# Protein composition of human vitreous humor from eyes with rhegmatogenous retinal detachment (rows 1–279 of 559)

Undiluted vitreous was taken at the start of vitrectomy, before infusion fluid was turned on, from patients undergoing primary repair of rhegmatogenous retinal detachment. Some of these patients later developed proliferative vitreoretinopathy, a fibrotic scarring complication, and others did not; here both groups are considered together. In a retinal detachment, a tear lets fluid pass under the retina and can disturb the blood–retinal barrier, so vitreous at this stage reflects both local eye secretions and proteins from the blood.

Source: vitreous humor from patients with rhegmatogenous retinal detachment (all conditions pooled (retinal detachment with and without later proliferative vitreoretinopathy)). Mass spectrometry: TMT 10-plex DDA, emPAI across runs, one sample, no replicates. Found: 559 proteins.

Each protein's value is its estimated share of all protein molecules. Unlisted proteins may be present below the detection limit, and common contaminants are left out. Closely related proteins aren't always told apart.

| symbol | accession | share (ppm) |
| --- | --- | --- |
| ALB | P02768 | 300000 |
| RETBP_HUMAN | RETBP_HUMAN | 38000 |
| TF | P02787 | 33000 |
| IGKC | P01834 | 31000 |
| CST3 | P01034 | 21000 |
| APOA4 | P06727 | 18000 |
| APOE | P02649 | 17000 |
| APOA1 | P02647 | 16000 |
| SERPINA1 | P01009 | 13000 |
| RBP3 | P10745 | 12000 |
| C3 | P01024 | 11000 |
| CTSD | P07339 | 9100 |
| PTGDS | P41222 | 8200 |
| IGLC2 | P0DOY2 | 7600 |
| HBB | P68871 | 6800 |
| SERPINF1 | P36955 | 6700 |
| ACTB | P60709 | 6600 |
| GC | P02774 | 6600 |
| P0DOX7 | P0DOX7 | 6500 |
| IGHG2 | P01859 | 5800 |
| HPX | P02790 | 5400 |
| IGHA1 | P01876 | 5300 |
| IGHG4 | P01861 | 5200 |
| AHSG | P02765 | 5200 |
| ORM1 | P02763 | 4700 |
| A2M | P01023 | 4600 |
| SERPINC1 | P01008 | 4500 |
| AZGP1 | P25311 | 4400 |
| TPI1 | P60174 | 4400 |
| APOD | P05090 | 4400 |
| GSN | P06396 | 4200 |
| HP | P00738 | 4100 |
| P0DOX5 | P0DOX5 | 3900 |
| SAG | P10523 | 3900 |
| EFEMP1 | Q12805 | 3900 |
| APOA2 | P02652 | 3800 |
| NPC2 | P61916 | 3800 |
| VIM | P08670 | 3700 |
| IGKV1-27 | A0A075B6S5 | 3600 |
| RNASE1 | P07998 | 3500 |
| C4B | P0C0L5 | 3100 |
| DKK3 | Q9UBP4 | 3100 |
| LRG1 | P02750 | 3100 |
| C4A | P0C0L4 | 3100 |
| P0DOX8 | P0DOX8 | 3000 |
| APOH | P02749 | 3000 |
| PFN1 | P07737 | 2900 |
| TTR | P02766 | 2800 |
| FAM3C | Q92520 | 2800 |
| VTN | P04004 | 2800 |
| PLG | P00747 | 2700 |
| S100A8 | P05109 | 2600 |
| LUM | P51884 | 2600 |
| PON1 | P27169 | 2600 |
| C9 | P02748 | 2600 |
| CFI | P05156 | 2600 |
| TIMP1 | P01033 | 2600 |
| CALM1 | P0DP23 | 2600 |
| PKM | P14618 | 2500 |
| CLU | P10909 | 2500 |
| S100A11 | P31949 | 2500 |
| CLEC3B | P05452 | 2400 |
| ORM2 | P19652 | 2400 |
| A1BG | P04217 | 2300 |
| FGG | P02679 | 2300 |
| F2 | P00734 | 2300 |
| CP | P00450 | 2200 |
| IGHG3 | P01860 | 2200 |
| SERPINA3 | P01011 | 2200 |
| CFB | P00751 | 2100 |
| ITIH4 | Q14624 | 2100 |
| GAPDH | P04406 | 2100 |
| IGLV3-9 | A0A075B6K5 | 2000 |
| WIF1 | Q9Y5W5 | 2000 |
| SPP1 | P10451 | 2000 |
| B2M | P61769 | 2000 |
| GPX3 | P22352 | 2000 |
| PRDX1 | Q06830 | 2000 |
| S100A9 | P06702 | 2000 |
| PPIA | P62937 | 1900 |
| KNG1 | P01042 | 1900 |
| AGT | P01019 | 1900 |
| CPE | P16870 | 1900 |
| IGLV3-10 | A0A075B6K4 | 1900 |
| FGB | P02675 | 1800 |
| CFH | P08603 | 1800 |
| RS1 | O15537 | 1700 |
| ENPP2 | Q13822 | 1700 |
| TGFBI | Q15582 | 1700 |
| CRYBB2 | P43320 | 1700 |
| IGHV5-51 | A0A0C4DH38 | 1600 |
| IGKV4-1 | P06312 | 1600 |
| C1R | P00736 | 1600 |
| C8G | P07360 | 1600 |
| HBA1 | P69905 | 1600 |
| MCFD2 | Q8NI22 | 1600 |
| CD14 | P08571 | 1600 |
| IGFBP6 | P24592 | 1500 |
| SERPINA7 | P05543 | 1500 |
| MYOC | Q99972 | 1500 |
| AMBP | P02760 | 1500 |
| CLIC1 | O00299 | 1500 |
| NUCB1 | Q02818 | 1500 |
| ASAH1 | Q13510 | 1400 |
| APOC2 | P02655 | 1400 |
| ALDOA | P04075 | 1400 |
| AFM | P43652 | 1400 |
| ENO1 | P06733 | 1400 |
| OPTC | Q9UBM4 | 1400 |
| IGKV3D-15 | A0A087WSY6 | 1300 |
| GSTP1 | P09211 | 1300 |
| IGLV3-25 | P01717 | 1300 |
| P0DOX2 | P0DOX2 | 1300 |
| ENO2 | P09104 | 1300 |
| CKB | P12277 | 1300 |
| ALDOC | P09972 | 1300 |
| SERPING1 | P05155 | 1300 |
| GM2A | P17900 | 1300 |
| IMPG1 | Q17R60 | 1300 |
| FSTL1 | Q12841 | 1200 |
| IGKV1D-33 | P01593 | 1200 |
| CLUL1 | Q15846 | 1200 |
| CFHR1 | Q03591 | 1200 |
| CLSTN1 | O94985 | 1200 |
| RARRES2 | Q99969 | 1200 |
| CFD | P00746 | 1200 |
| PSAP | P07602 | 1100 |
| CRYAA | P02489 | 1100 |
| CNDP1 | Q96KN2 | 1100 |
| IGHV3-7 | P01780 | 1100 |
| SERPINA5 | P05154 | 1100 |
| CHI3L1 | P36222 | 1100 |
| SERPINF2 | P08697 | 1100 |
| LYZ | P61626 | 1100 |
| YWHAE | P62258 | 1100 |
| C1S | P09871 | 1100 |
| IGFBP7 | Q16270 | 1100 |
| RTBDN | Q9BSG5 | 1100 |
| H2BC4 | P62807 | 1100 |
| TMSB4X | P62328 | 1100 |
| CRYAB | P02511 | 1100 |
| OAF | Q86UD1 | 1100 |
| SOD1 | P00441 | 1100 |
| GNGT1 | P63211 | 1100 |
| DEFA1 | P59665 | 1100 |
| RNASET2 | O00584 | 1100 |
| ANXA2 | P07355 | 1000 |
| CHGA | P10645 | 1000 |
| APLP2 | Q06481 | 1000 |
| PLTP | P55058 | 1000 |
| CFHR2 | P36980 | 1000 |
| IGHM | P01871 | 1000 |
| CRYGS | P22914 | 990 |
| PCSK1N | Q9UHG2 | 980 |
| APP | P05067 | 970 |
| SDCBP | O00560 | 960 |
| SCG3 | Q8WXD2 | 950 |
| SERPINA6 | P08185 | 950 |
| CFL1 | P23528 | 950 |
| ANXA5 | P08758 | 950 |
| RCVRN | P35243 | 950 |
| PEBP1 | P30086 | 930 |
| APOC3 | P02656 | 910 |
| SPARCL1 | Q14515 | 880 |
| IGFBP2 | P18065 | 870 |
| LDHA | P00338 | 870 |
| HRG | P04196 | 860 |
| IGLV3-19 | P01714 | 860 |
| ECM1 | Q16610 | 860 |
| IGKV3D-20 | A0A0C4DH25 | 840 |
| IGKV3-20 | P01619 | 840 |
| RLBP1 | P12271 | 830 |
| DBI | P07108 | 830 |
| GNB1 | P62873 | 820 |
| IGLV3-21 | P80748 | 820 |
| SEMA7A | O75326 | 810 |
| CSTB | P04080 | 810 |
| IGFBP4 | P22692 | 800 |
| CTSZ | Q9UBR2 | 800 |
| FSTL5 | Q8N475 | 800 |
| C2 | P06681 | 790 |
| IGLV1-51 | P01701 | 790 |
| GNAT1 | P11488 | 790 |
| RHO | P08100 | 780 |
| FRZB | Q92765 | 770 |
| RNASE4 | P34096 | 770 |
| YWHAB | P31946 | 770 |
| IGKV1-16 | P04430 | 760 |
| ATP6AP2 | O75787 | 760 |
| IGKV2D-40 | P01614 | 750 |
| FABP5 | Q01469 | 750 |
| RBP1 | P09455 | 750 |
| CADM1 | Q9BY67 | 740 |
| C7 | P10643 | 730 |
| RPS27A | P62979 | 730 |
| IGKV2D-29 | A0A075B6S2 | 730 |
| IGHV3-30 | P01768 | 730 |
| PEBP4 | Q96S96 | 730 |
| PCOLCE | Q15113 | 730 |
| C8A | P07357 | 720 |
| TIMP2 | P16035 | 720 |
| F12 | P00748 | 710 |
| PGK1 | P00558 | 710 |
| SERPIND1 | P05546 | 710 |
| FBLN1 | P23142 | 700 |
| SERPINA4 | P29622 | 700 |
| PGLYRP2 | Q96PD5 | 700 |
| ITIH2 | P19823 | 690 |
| PRPH2 | P23942 | 690 |
| APLP1 | P51693 | 690 |
| B4GAT1 | O43505 | 690 |
| CRTAC1 | Q9NQ79 | 690 |
| BTD | P43251 | 680 |
| SERPINI1 | Q99574 | 680 |
| CRYBB1 | P53674 | 680 |
| PRDX2 | P32119 | 680 |
| ACTBL2 | Q562R1 | 670 |
| FGA | P02671 | 650 |
| SELENOF | O60613 | 650 |
| CTSB | P07858 | 650 |
| FN1 | P02751 | 650 |
| TPP1 | O14773 | 650 |
| PRELP | P51888 | 650 |
| YWHAZ | P63104 | 620 |
| MSN | P26038 | 620 |
| PROS1 | P07225 | 620 |
| TUBA1B | P68363 | 610 |
| SPON1 | Q9HCB6 | 610 |
| SOD3 | P08294 | 600 |
| ITIH1 | P19827 | 600 |
| ROM1 | Q03395 | 590 |
| MMP2 | P08253 | 590 |
| CDHR1 | Q96JP9 | 580 |
| FGFBP2 | Q9BYJ0 | 580 |
| SPINK4 | O60575 | 580 |
| SPARC | P09486 | 580 |
| COL6A1 | P12109 | 570 |
| H2AC4 | P04908 | 570 |
| HTRA1 | Q92743 | 570 |
| B4GALT1 | P15291 | 560 |
| SHBG | P04278 | 560 |
| LGALS3BP | Q08380 | 560 |
| SPOCK1 | Q08629 | 560 |
| VGF | O15240 | 560 |
| TRH | P20396 | 550 |
| APOC1 | P02654 | 550 |
| LSAMP | Q13449 | 540 |
| PARK7 | Q99497 | 540 |
| CPVL | Q9H3G5 | 530 |
| HABP2 | Q14520 | 530 |
| HSPB1 | P04792 | 520 |
| P4HB | P07237 | 520 |
| ABI3BP | Q7Z7G0 | 520 |
| LCP1 | P13796 | 520 |
| CST6 | Q15828 | 520 |
| HSPA8 | P11142 | 490 |
| COTL1 | Q14019 | 490 |
| HSPA13 | P48723 | 480 |
| YWHAG | P61981 | 480 |
| IGLV1-47 | P01700 | 470 |
| SCG5 | P05408 | 470 |
| SDF4 | Q9BRK5 | 470 |
| SCG2 | P13521 | 470 |
| LCN2 | P80188 | 470 |
| TUBB | P07437 | 470 |
| IGKV3-7 | A0A075B6H7 | 460 |
| CHGB | P05060 | 460 |
| IGLV8-61 | A0A075B6I0 | 460 |
| IGLV7-43 | P04211 | 450 |
| IGFALS | P35858 | 450 |
| C8B | P07358 | 450 |
| IGKV1D-37 | P0DSN7 | 440 |
| CUTA | O60888 | 440 |
| HEXB | P07686 | 440 |
| IGKV1-6 | A0A0C4DH72 | 440 |
| MGP | P08493 | 440 |
| FCGBP | Q9Y6R7 | 440 |
| IGKV6-21 | A0A0C4DH24 | 440 |
| NTM | Q9P121 | 430 |

Blood-derived proteins lead the list: albumin, serotransferrin, immunoglobulins, apolipoproteins, alpha-1-antitrypsin and complement C3. Proteins characteristic of the eye also rank high, including interphotoreceptor retinol-binding protein (RBP3), cystatin-C, prostaglandin-H2 D-isomerase, pigment epithelium-derived factor and the photoreceptor protein S-arrestin, which is consistent with release from detached retina. Hemoglobin beta is present, so some signal probably comes from blood in the vitreous.